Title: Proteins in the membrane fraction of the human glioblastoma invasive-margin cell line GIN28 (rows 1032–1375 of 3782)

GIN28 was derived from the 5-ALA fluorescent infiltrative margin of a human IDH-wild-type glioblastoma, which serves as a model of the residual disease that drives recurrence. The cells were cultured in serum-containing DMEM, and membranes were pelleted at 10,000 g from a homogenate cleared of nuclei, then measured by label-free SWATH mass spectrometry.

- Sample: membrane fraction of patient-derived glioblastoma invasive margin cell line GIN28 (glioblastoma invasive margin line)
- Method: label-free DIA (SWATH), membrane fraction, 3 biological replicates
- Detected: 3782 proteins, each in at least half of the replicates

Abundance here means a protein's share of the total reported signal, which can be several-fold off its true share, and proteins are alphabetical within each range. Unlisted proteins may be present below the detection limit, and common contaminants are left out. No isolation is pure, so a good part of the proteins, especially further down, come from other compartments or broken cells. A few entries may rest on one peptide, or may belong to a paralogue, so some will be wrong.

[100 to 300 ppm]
Gene	Description	Usual location
ABCC1	Multidrug resistance-associated protein 1	cell membrane and basolateral cell membrane
ABCD3	ATP-binding cassette sub-family D member 3	peroxisome
ABHD12	Lysophosphatidylserine lipase ABHD12	endoplasmic reticulum
ACAA1	3-ketoacyl-CoA thiolase, peroxisomal	peroxisome
ACTR1A	Alpha-centractin	cytoplasm and cytoskeleton
ADH5	Alcohol dehydrogenase class-3	cytoplasm
AFG3L2	Mitochondrial inner membrane m-AAA protease component AFG3L2	mitochondrion
AGPAT3	1-acyl-sn-glycerol-3-phosphate acyltransferase gamma	endoplasmic reticulum and nucleus
AGPS	Alkyldihydroxyacetonephosphate synthase, peroxisomal	peroxisome
AKR7A2	Aflatoxin B1 aldehyde reductase member 2	mitochondrion and Golgi
ALG2	Alpha-1,3/1,6-mannosyltransferase ALG2	endoplasmic reticulum
ANXA4	Annexin A4	zymogen granule membrane
AP1G1	AP-1 complex subunit gamma-1	Golgi and cytoplasmic vesicle
AP1M1	AP-1 complex subunit mu-1	Golgi and cytoplasmic vesicle
AP2A2	AP-2 complex subunit alpha-2	cell membrane and membrane
APEH	Acylamino-acid-releasing enzyme	cytoplasm
APOL2	Apolipoprotein L2	cytoplasm
ARCN1	Coatomer subunit delta	cytoplasm and Golgi
ARF1	ADP-ribosylation factor 1	Golgi and synapse
ARF5	ADP-ribosylation factor 5	Golgi and cytoplasm
ARFGAP3	ADP-ribosylation factor GTPase-activating protein 3	cytoplasm and Golgi
ARL1	ADP-ribosylation factor-like protein 1	Golgi and membrane
ARPC1B	Actin-related protein 2/3 complex subunit 1B	cytoplasm and cytoskeleton
ASCC3	Activating signal cointegrator 1 complex subunit 3	nucleus and cytoplasm
ASNS	Asparagine synthetase [glutamine-hydrolyzing]	
ATG9A	Autophagy-related protein 9A	preautophagosomal structure membrane and cytoplasmic vesicle
ATIC	Bifunctional purine biosynthesis protein ATIC	cytoplasm and cytosol
ATP2B3	Plasma membrane calcium-transporting ATPase 3	cell membrane and presynaptic cell membrane
ATP2C1	Calcium-transporting ATPase type 2C member 1	Golgi
ATP6V0A1	V-type proton ATPase 116 kDa subunit a 1	cytoplasmic vesicle and clathrin-coated vesicle membrane
ATP6V1B2	V-type proton ATPase subunit B, brain isoform	apical cell membrane and melanosome
BCAT2	Branched-chain-amino-acid aminotransferase, mitochondrial	mitochondrion
BUB3	Mitotic checkpoint protein BUB3	nucleus and chromosome
CACNA2D1	Voltage-dependent calcium channel subunit alpha-2/delta-1	membrane and cell membrane
CACYBP	Calcyclin-binding protein	nucleus and cytoplasm
CAMK2D	Calcium/calmodulin-dependent protein kinase type II subunit delta	cell membrane and sarcolemma
CAPN2	Calpain-2 catalytic subunit	cytoplasm and cell membrane
CARM1	Histone-arginine methyltransferase CARM1	nucleus and cytoplasm
CCDC167	Coiled-coil domain-containing protein 167	membrane
CD274	Programmed cell death 1 ligand 1	cell membrane and early endosome membrane
CD58	Lymphocyte function-associated antigen 3	cell membrane
CDC42BPB	Serine/threonine-protein kinase MRCK beta	cytoplasm and cell membrane
CDH11	Cadherin-11	cell membrane
CDH2	Cadherin-2	cell membrane and sarcolemma
CDIPT	CDP-diacylglycerol--inositol 3-phosphatidyltransferase	endoplasmic reticulum and cell membrane
CDK1	Cyclin-dependent kinase 1	nucleus and cytoplasm
CDK5RAP3	CDK5 regulatory subunit-associated protein 3	endoplasmic reticulum and cytoplasm
CELF1	CUGBP Elav-like family member 1	nucleus and cytoplasm
CEP41	Centrosomal protein of 41 kDa	cytoplasm and cytoskeleton
CHCHD2	Coiled-coil-helix-coiled-coil-helix domain-containing protein 2	nucleus and mitochondrion
CHMP2A	Charged multivesicular body protein 2a	late endosome membrane and nucleus
CHMP6	Charged multivesicular body protein 6	endomembrane system and endosome membrane
CLCN7	H(+)/Cl(-) exchange transporter 7	lysosome
CNDP2	Cytosolic non-specific dipeptidase	cytoplasm
COL7A1	Collagen alpha-1(VII) chain	secreted and extracellular space
COX5B	Cytochrome c oxidase subunit 5B, mitochondrial	mitochondrion
COX7A2L	Cytochrome c oxidase subunit 7A2-like, mitochondrial	mitochondrion
CPOX	Oxygen-dependent coproporphyrinogen-III oxidase, mitochondrial	mitochondrion
CPT1A	Carnitine O-palmitoyltransferase 1, liver isoform	mitochondrion
CRKL	Crk-like protein	
CSRP2	Cysteine and glycine-rich protein 2	nucleus
CSTB	Cystatin-B	cytoplasm and nucleus
CTPS1	CTP synthase 1	cytoplasm and cytosol
CUL5	Cullin-5	nucleus
DAD1	Dolichyl-diphosphooligosaccharide--protein glycosyltransferase subunit DAD1	endoplasmic reticulum
DAP3	Small ribosomal subunit protein mS29	mitochondrion
DAZAP1	DAZ-associated protein 1	cytoplasm and nucleus
DCLK1	Serine/threonine-protein kinase DCLK1	
DCTN2	Dynactin subunit 2	cytoplasm and cytoskeleton
DDAH2	Putative hydrolase DDAH2	cytoplasm and mitochondrion
DDT	D-dopachrome decarboxylase	cytoplasm
DDX18	ATP-dependent RNA helicase DDX18	nucleus and nucleolus
DENR	Density-regulated protein	cytoplasm
DFFA	DNA fragmentation factor subunit alpha	cytoplasm
DHCR24	Delta(24)-sterol reductase	endoplasmic reticulum and Golgi
DHCR7	7-dehydrocholesterol reductase	endoplasmic reticulum
DLG1	Disks large homolog 1	cell membrane and basolateral cell membrane
DPM1	Dolichol-phosphate mannosyltransferase subunit 1	endoplasmic reticulum
DRG1	Developmentally-regulated GTP-binding protein 1	nucleus and cytoplasm
ECHDC1	Ethylmalonyl-CoA decarboxylase	cytoplasm and cytosol
ECPAS	Proteasome adapter and scaffold protein ECM29	endoplasmic reticulum and endosome
EGFR	Epidermal growth factor receptor	cell membrane and endoplasmic reticulum
EIF1AX	Eukaryotic translation initiation factor 1A, X-chromosomal	cytoplasm
EIF3K	Eukaryotic translation initiation factor 3 subunit K	nucleus and cytoplasm
EIF3L	Eukaryotic translation initiation factor 3 subunit L	cytoplasm
EIF3M	Eukaryotic translation initiation factor 3 subunit M	cytoplasm
EIF5B	Eukaryotic translation initiation factor 5B	cytoplasm
ELAVL1	ELAV-like protein 1	cytoplasm and nucleus
EMC7	Endoplasmic reticulum membrane protein complex subunit 7	endoplasmic reticulum
EPB41L2	Band 4.1-like protein 2	cytoplasm and cytoskeleton
EPDR1	Mammalian ependymin-related protein 1	lysosome and secreted
EPHX1	Epoxide hydrolase 1	microsome membrane and endoplasmic reticulum
ERI3	ERI1 exoribonuclease 3	
ERLIN1	Erlin-1	endoplasmic reticulum
ESD	S-formylglutathione hydrolase	cytoplasm and cytoplasmic vesicle
ETF1	Eukaryotic peptide chain release factor subunit 1	cytoplasm
FABP5	Fatty acid-binding protein 5	cytoplasm and nucleus
FADS2	Acyl-CoA 6-desaturase	endoplasmic reticulum
FAM98B	Protein FAM98B	nucleus and cytoplasm
FASN	Fatty acid synthase	cytoplasm and melanosome
FBL	rRNA 2'-O-methyltransferase fibrillarin	nucleus and nucleolus
FKBP11	Peptidyl-prolyl cis-trans isomerase FKBP11	membrane
FKBP14	Peptidyl-prolyl cis-trans isomerase FKBP14	endoplasmic reticulum
FKBP4	Peptidyl-prolyl cis-trans isomerase FKBP4	cytoplasm and cytosol
FMNL3	Formin-like protein 3	cytoplasm and cell membrane
FNDC3A	Fibronectin type-III domain-containing protein 3A	Golgi
FUBP1	Far upstream element-binding protein 1	nucleus
FUNDC2	FUN14 domain-containing protein 2	mitochondrion and nucleus
FXR2	RNA-binding protein FXR2	cytoplasm and cytoplasmic ribonucleoprotein granule
G3BP2	Ras GTPase-activating protein-binding protein 2	cytoplasm and stress granule
GADD45GIP1	Large ribosomal subunit protein mL64	mitochondrion and nucleus
GAPVD1	GTPase-activating protein and VPS9 domain-containing protein 1	membrane and endosome
GATB	Glutamyl-tRNA(Gln) amidotransferase subunit B, mitochondrial	mitochondrion
GBA1	Lysosomal acid glucosylceramidase	lysosome
GCSH	Glycine cleavage system H protein, mitochondrial	mitochondrion
GET3	ATPase GET3	cytoplasm and endoplasmic reticulum
GFM1	Elongation factor G, mitochondrial	mitochondrion
GGCT	Gamma-glutamylcyclotransferase	
GGH	Gamma-glutamyl hydrolase	secreted and extracellular space
GMPS	GMP synthase [glutamine-hydrolyzing]	cytoplasm and cytosol
GOLGB1	Golgin subfamily B member 1	Golgi
GOLT1B	Vesicle transport protein GOT1B	Golgi
GPAA1	GPI-anchor transamidase component GPAA1	endoplasmic reticulum
GPC4	Glypican-4	cell membrane and secreted
GPX4	Phospholipid hydroperoxide glutathione peroxidase GPX4	mitochondrion and cytoplasm
GRPEL1	GrpE protein homolog 1, mitochondrial	mitochondrion
GRSF1	G-rich sequence factor 1	mitochondrion and cytoplasm
GSPT1	Eukaryotic peptide chain release factor GTP-binding subunit ERF3A	
GSR	Glutathione reductase, mitochondrial	mitochondrion and cytoplasm
GSTK1	Glutathione S-transferase kappa 1	peroxisome
H1-10	Histone H1.10	nucleus and chromosome
HACD3	Very-long-chain (3R)-3-hydroxyacyl-CoA dehydratase 3	endoplasmic reticulum
HCCS	Holocytochrome c-type synthase	mitochondrion and membrane
HIBADH	3-hydroxyisobutyrate dehydrogenase, mitochondrial	mitochondrion
HMGCL	Hydroxymethylglutaryl-CoA lyase, mitochondrial	mitochondrion and peroxisome
HMOX2	Heme oxygenase 2	microsome membrane and endoplasmic reticulum
HNRNPA0	Heterogeneous nuclear ribonucleoprotein A0	nucleus
HNRNPH3	Heterogeneous nuclear ribonucleoprotein H3	nucleus
HPRT1	Hypoxanthine-guanine phosphoribosyltransferase	cytoplasm
HSDL2	Hydroxysteroid dehydrogenase-like protein 2	peroxisome and mitochondrion
HSPA13	Heat shock 70 kDa protein 13	microsome and endoplasmic reticulum
HSPA14	Heat shock 70 kDa protein 14	cytoplasm and cytosol
ICAM1	Intercellular adhesion molecule 1	membrane
IDH3B	Isocitrate dehydrogenase [NAD] subunit beta, mitochondrial	mitochondrion
IFI16	Gamma-interferon-inducible protein 16	nucleus and cytoplasm
ILK	Scaffold protein ILK	cell junction and focal adhesion
ILVBL	2-hydroxyacyl-CoA lyase 2	endoplasmic reticulum
ITGA2	Integrin alpha-2	membrane
ITGB5	Integrin beta-5	cell membrane
JAGN1	Protein jagunal homolog 1	endoplasmic reticulum
JAM3	Junctional adhesion molecule C	cell membrane and cell junction
KARS1	Lysine--tRNA ligase	cytoplasm and cytosol
KDSR	3-ketodihydrosphingosine reductase	endoplasmic reticulum
KIF5B	Kinesin-1 heavy chain	cytoplasm and cytoskeleton
LAMB1	Laminin subunit beta-1	secreted and extracellular space
LIMS1	LIM and senescent cell antigen-like-containing domain protein 1	cell junction and focal adhesion
LMAN2L	VIP36-like protein	endoplasmic reticulum and Golgi
LOXL3	Lysyl oxidase homolog 3	secreted and extracellular space
LRRC1	Leucine-rich repeat-containing protein 1	cytoplasm and membrane
LSG1	Large subunit GTPase 1 homolog	cytoplasm and endoplasmic reticulum
MACF1	Microtubule-actin cross-linking factor 1, isoforms 1/2/3/4/5	cytoplasm and cytoskeleton
MAP1LC3A	Microtubule-associated protein 1 light chain 3 alpha	cytoplasmic vesicle and autophagosome membrane
MAP2K1	Dual specificity mitogen-activated protein kinase kinase 1	cytoplasm and cytoskeleton
MAP4K4	Mitogen-activated protein kinase kinase kinase kinase 4	cytoplasm
MAP7D1	MAP7 domain-containing protein 1	cytoplasm and cytoskeleton
MAT2A	S-adenosylmethionine synthase isoform type-2	
MBOAT7	Membrane-bound acylglycerophosphatidylinositol O-acyltransferase MBOAT7	endoplasmic reticulum
MCM4	DNA replication licensing factor MCM4	nucleus and chromosome
MCM5	DNA replication licensing factor MCM5	nucleus and chromosome
MCM6	DNA replication licensing factor MCM6	nucleus and chromosome
MCTS1	Malignant T-cell-amplified sequence 1	cytoplasm
METAP1	Methionine aminopeptidase 1	cytoplasm
MIA3	Transport and Golgi organization protein 1 homolog	endoplasmic reticulum
MICOS10	MICOS complex subunit MIC10	mitochondrion
MMUT	Methylmalonyl-CoA mutase, mitochondrial	mitochondrion and cytoplasm
MOGS	Mannosyl-oligosaccharide glucosidase	endoplasmic reticulum
MRPL11	Large ribosomal subunit protein uL11m	mitochondrion
MRPL20	Large ribosomal subunit protein bL20m	mitochondrion
MRPL43	Large ribosomal subunit protein mL43	mitochondrion
MRPL53	Large ribosomal subunit protein mL53	mitochondrion
MRPL57	Large ribosomal subunit protein mL63	mitochondrion
MRPS16	Small ribosomal subunit protein bS16m	mitochondrion
MRPS17	Small ribosomal subunit protein uS17m	mitochondrion
MRPS2	Small ribosomal subunit protein uS2m	mitochondrion
MRPS22	Small ribosomal subunit protein mS22	mitochondrion
MRPS25	Small ribosomal subunit protein mS25	mitochondrion
MRPS26	Small ribosomal subunit protein mS26	mitochondrion
MRPS34	Small ribosomal subunit protein mS34	mitochondrion
MRPS7	Small ribosomal subunit protein uS7m	mitochondrion
MT-ND1	NADH-ubiquinone oxidoreductase chain 1	mitochondrion
MTCH1	Mitochondrial carrier homolog 1	mitochondrion
MTHFD1L	Monofunctional C1-tetrahydrofolate synthase, mitochondrial	mitochondrion
MTHFD2	Bifunctional methylenetetrahydrofolate dehydrogenase/cyclohydrolase, mitochondrial	mitochondrion
MYBBP1A	Myb-binding protein 1A	cytoplasm and nucleus
NAA15	N-alpha-acetyltransferase 15, NatA auxiliary subunit	cytoplasm and nucleus
NAMPT	Nicotinamide phosphoribosyltransferase	nucleus and cytoplasm
NAPA	Alpha-soluble NSF attachment protein	cell membrane
NARS1	Asparagine--tRNA ligase, cytoplasmic	cytoplasm
NCSTN	Nicastrin	membrane and cytoplasmic vesicle membrane
NDUFA2	NADH dehydrogenase [ubiquinone] 1 alpha subcomplex subunit 2	mitochondrion
NDUFA6	NADH dehydrogenase [ubiquinone] 1 alpha subcomplex subunit 6	mitochondrion
NDUFA8	NADH dehydrogenase [ubiquinone] 1 alpha subcomplex subunit 8	mitochondrion
NDUFA9	NADH dehydrogenase [ubiquinone] 1 alpha subcomplex subunit 9, mitochondrial	mitochondrion
NDUFB10	NADH dehydrogenase [ubiquinone] 1 beta subcomplex subunit 10	mitochondrion
NDUFB3	NADH dehydrogenase [ubiquinone] 1 beta subcomplex subunit 3	mitochondrion
NDUFB4	NADH dehydrogenase [ubiquinone] 1 beta subcomplex subunit 4	mitochondrion
NDUFS3	NADH dehydrogenase [ubiquinone] iron-sulfur protein 3, mitochondrial	mitochondrion
NDUFS6	NADH dehydrogenase [ubiquinone] iron-sulfur protein 6, mitochondrial	mitochondrion
NDUFS7	NADH dehydrogenase [ubiquinone] iron-sulfur protein 7, mitochondrial	mitochondrion
NDUFS8	NADH dehydrogenase [ubiquinone] iron-sulfur protein 8, mitochondrial	mitochondrion
NEDD4L	E3 ubiquitin-protein ligase NEDD4-like	cytoplasm and Golgi
NEDD8	Ubiquitin-like protein NEDD8	nucleus
NMD3	60S ribosomal export protein NMD3	cytoplasm and nucleus
NMNAT1	Nicotinamide/nicotinic acid mononucleotide adenylyltransferase 1	nucleus
NMT1	Glycylpeptide N-tetradecanoyltransferase 1	cytoplasm and cytosol
NNMT	Nicotinamide N-methyltransferase	cytoplasm
NPLOC4	Nuclear protein localization protein 4 homolog	cytoplasm and cytosol
NSFL1C	NSFL1 cofactor p47	nucleus and Golgi
NUCB2	Nucleobindin-2	Golgi and membrane
NUP85	Nuclear pore complex protein Nup85	nucleus and nuclear pore complex
OAS3	2'-5'-oligoadenylate synthase 3	cytoplasm and nucleus
PACSIN2	Protein kinase C and casein kinase substrate in neurons protein 2	cytoplasm and cytoskeleton
PAFAH1B2	Platelet-activating factor acetylhydrolase IB subunit alpha2	cytoplasm
PARVA	Alpha-parvin	cell junction and focal adhesion
PCK2	Phosphoenolpyruvate carboxykinase [GTP], mitochondrial	mitochondrion
PDCD6	Programmed cell death protein 6	endoplasmic reticulum and cytoplasmic vesicle
PDHX	Pyruvate dehydrogenase protein X component, mitochondrial	mitochondrion
PDIA5	Protein disulfide-isomerase A5	endoplasmic reticulum
PELO	Protein pelota homolog	cytoplasm
PIGS	GPI-anchor transamidase component PIGS	endoplasmic reticulum
PIGU	GPI-anchor transamidase component PIGU	endoplasmic reticulum
PITPNB	Phosphatidylinositol transfer protein beta isoform	Golgi and endoplasmic reticulum
PLS3	Plastin-3	cytoplasm
PMPCA	Mitochondrial-processing peptidase subunit alpha	mitochondrion
POLD1	DNA polymerase delta catalytic subunit	nucleus
PPIC	Peptidyl-prolyl cis-trans isomerase C	cytoplasm
PPIE	Peptidyl-prolyl cis-trans isomerase E	nucleus
PPIF	Peptidyl-prolyl cis-trans isomerase F, mitochondrial	mitochondrion
PPP1CB	Serine/threonine-protein phosphatase PP1-beta catalytic subunit	cytoplasm and nucleus
PPT1	Palmitoyl-protein thioesterase 1	lysosome and secreted
PRCP	Lysosomal Pro-X carboxypeptidase	lysosome
PROCR	Endothelial protein C receptor	membrane
PRPS1	Ribose-phosphate pyrophosphokinase 1	
PSMB5	Proteasome subunit beta type-5	cytoplasm and nucleus
PSMB7	Proteasome subunit beta type-7	cytoplasm and nucleus
PSMB9	Proteasome subunit beta type-9	cytoplasm and nucleus
PSMC3	26S proteasome regulatory subunit 6A	cytoplasm and nucleus
PSMD13	26S proteasome non-ATPase regulatory subunit 13	
PSMD14	26S proteasome non-ATPase regulatory subunit 14	
PSMD2	26S proteasome non-ATPase regulatory subunit 2	
PSMD3	26S proteasome non-ATPase regulatory subunit 3	
PSMD7	26S proteasome non-ATPase regulatory subunit 7	
PSMD9	26S proteasome non-ATPase regulatory subunit 9	
PTGES2	Prostaglandin E synthase 2	Golgi and cytoplasm
PTGFRN	Prostaglandin F2 receptor negative regulator	endoplasmic reticulum and Golgi
PTK7	Inactive tyrosine-protein kinase 7	membrane and cell junction
PTPN1	Tyrosine-protein phosphatase non-receptor type 1	endoplasmic reticulum
PTTG1IP	Pituitary tumor-transforming gene 1 protein-interacting protein	membrane and cytoplasm
PURA	Transcriptional activator protein Pur-alpha	nucleus
PVR	Poliovirus receptor	cell membrane and secreted
RAB23	Ras-related protein Rab-23	cell membrane and cytoplasm
RAD23B	UV excision repair protein RAD23 homolog B	nucleus and cytoplasm
RAI14	Ankycorbin	cytoplasm and cytoskeleton
RBM14	RNA-binding protein 14	nucleus and nucleolus
RBMX	RNA-binding motif protein, X chromosome	nucleus
RCC2	Protein RCC2	nucleus and nucleolus
REXO2	Oligoribonuclease, mitochondrial	mitochondrion and cytoplasm
ROBO1	Roundabout homolog 1	cell membrane and cell projection
RRAGC	Ras-related GTP-binding protein C	cytoplasm and nucleus
RRAS2	Ras-related protein R-Ras2	cell membrane and Golgi
RSU1	Ras suppressor protein 1	
RTRAF	RNA transcription, translation and transport factor protein	nucleus and cytoplasm
S100A6	Protein S100-A6	nucleus and cytoplasm
SCAMP1	Secretory carrier-associated membrane protein 1	Golgi and recycling endosome membrane
SCO1	Protein SCO1 homolog, mitochondrial	mitochondrion
SEC31A	Protein transport protein Sec31A	cytoplasm and cytoplasmic vesicle
SEC62	Translocation protein SEC62	endoplasmic reticulum
SERPINB6	Serpin B6	cytoplasm
SFXN3	Sideroflexin-3	mitochondrion
SH3PXD2B	SH3 and PX domain-containing protein 2B	cytoplasm and cell projection
SIGMAR1	Sigma non-opioid intracellular receptor 1	nucleus and cytoplasmic vesicle
SIPA1	Signal-induced proliferation-associated protein 1	nucleus and cytoplasm
SKIC8	Superkiller complex protein 8	nucleus and cytoplasm
SLC12A4	Solute carrier family 12 member 4	cell membrane
SLC31A1	High affinity copper uptake protein 1	cell membrane and early endosome membrane
SLC43A3	Equilibrative nucleobase transporter 1	basolateral cell membrane
SLC4A7	Sodium bicarbonate cotransporter 3	basolateral cell membrane and apical cell membrane
SMAD3	Mothers against decapentaplegic homolog 3	cytoplasm and nucleus
SMC2	Structural maintenance of chromosomes protein 2	nucleus and cytoplasm
SMC4	Structural maintenance of chromosomes protein 4	nucleus and cytoplasm
SNTB2	Beta-2-syntrophin	membrane and cytoplasmic vesicle
SNX2	Sorting nexin-2	early endosome membrane and cell projection
SNX5	Sorting nexin-5	endosome and early endosome
SNX6	Sorting nexin-6	early endosome and early endosome membrane
SPTBN1	Spectrin beta chain, non-erythrocytic 1	cytoplasm and cytoskeleton
SRSF1	Serine/arginine-rich splicing factor 1	cytoplasm and nucleus
SRSF7	Serine/arginine-rich splicing factor 7	nucleus and cytoplasm
STAM2	Signal transducing adapter molecule 2	cytoplasm and early endosome membrane
STARD3NL	STARD3 N-terminal-like protein	late endosome membrane
STAU1	Double-stranded RNA-binding protein Staufen homolog 1	cytoplasm and rough endoplasmic reticulum
STIM1	Stromal interaction molecule 1	cell membrane and endoplasmic reticulum
STMN1	Stathmin	cytoplasm and cytoskeleton
STMN2	Stathmin-2	cytoplasm and perinuclear region
STOM	Stomatin	cell membrane and cytoplasm
STOML1	Stomatin-like protein 1	membrane and late endosome membrane
STX12	Syntaxin-12	endosome membrane and Golgi
STX4	Syntaxin-4	cell membrane and cell projection
SUCLG2	Succinate--CoA ligase [GDP-forming] subunit beta, mitochondrial	mitochondrion
SUGT1	Protein SGT1 homolog	cytoplasm and nucleus
TBCA	Tubulin-specific chaperone A	cytoplasm and cytoskeleton
TBL2	Transducin beta-like protein 2	
TCERG1	Transcription elongation regulator 1	nucleus
TENM3	Teneurin-3	cell membrane and cell projection
TGFB1I1	Transforming growth factor beta-1-induced transcript 1 protein	cell junction and focal adhesion
TMED4	Transmembrane emp24 domain-containing protein 4	endoplasmic reticulum
TMEM14C	Transmembrane protein 14C	mitochondrion
TMEM97	Sigma intracellular receptor 2	rough endoplasmic reticulum membrane and nucleus
TMX2	Thioredoxin-related transmembrane protein 2	endoplasmic reticulum and mitochondrion
TOLLIP	Toll-interacting protein	cytoplasm and endosome
TOR1A	Torsin-1A	endoplasmic reticulum and nucleus
TOR1B	Torsin-1B	endoplasmic reticulum and nucleus
TPP1	Tripeptidyl-peptidase 1	lysosome and melanosome
TRIM25	E3 ubiquitin/ISG15 ligase TRIM25	cytoplasm and stress granule
TRIM28	Transcription intermediary factor 1-beta	nucleus
TRMT10C	tRNA methyltransferase 10 homolog C	mitochondrion
TSPAN3	Tetraspanin-3	membrane
TTC4	Tetratricopeptide repeat protein 4	nucleus and nucleoplasm
TUBB2A	Tubulin beta-2A chain	cytoplasm and cytoskeleton
UBE2M	NEDD8-conjugating enzyme Ubc12	
UFL1	E3 UFM1-protein ligase 1	endoplasmic reticulum and cytoplasm
UNG	Uracil-DNA glycosylase	mitochondrion and nucleus
UQCRB	Cytochrome b-c1 complex subunit 7	mitochondrion
UQCRQ	Cytochrome b-c1 complex subunit 8	mitochondrion
USO1	General vesicular transport factor p115	cytoplasm and cytosol
USP10	Ubiquitin carboxyl-terminal hydrolase 10	cytoplasm and nucleus
USP14	Ubiquitin carboxyl-terminal hydrolase 14	cytoplasm and cell membrane
USP5	Ubiquitin carboxyl-terminal hydrolase 5	cytoplasm and stress granule
VKORC1	Vitamin K epoxide reductase complex subunit 1	endoplasmic reticulum
VMA21	Vacuolar ATPase assembly integral membrane protein VMA21	endoplasmic reticulum and cytoplasmic vesicle
VPS26A	Vacuolar protein sorting-associated protein 26A	cytoplasm and endosome membrane
WNT5A	Protein Wnt-5a	secreted and extracellular space
YKT6	Synaptobrevin homolog YKT6	cytoplasm and cytosol
ZC3H15	Zinc finger CCCH domain-containing protein 15	cytoplasm and nucleus
ZNF324/ZNF324B	Zinc finger protein 324A	nucleus